## Pseudomonas aeruginosa PA14_17690 Putative glutamate synthase, large subunit

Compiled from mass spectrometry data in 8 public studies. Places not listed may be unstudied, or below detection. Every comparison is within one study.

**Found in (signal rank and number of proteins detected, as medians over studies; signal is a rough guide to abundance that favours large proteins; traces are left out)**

pellicle biofilm	#420 of 1800 (1 study)
cultured cells	#1200 of 2600 (6 studies, 960 to 1800)

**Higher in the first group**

6 h vs 1 h of growth [Pseudomonas aeruginosa PA14 liquid cultures]: 1.8-fold (n=4)

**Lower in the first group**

24 h carbon starvation (after nitrogen starvation) vs 48 h nitrogen starvation [Pseudomonas aeruginosa UCBPP-PA14 cells in MOPS minimal medium]: 1.7-fold (n=4)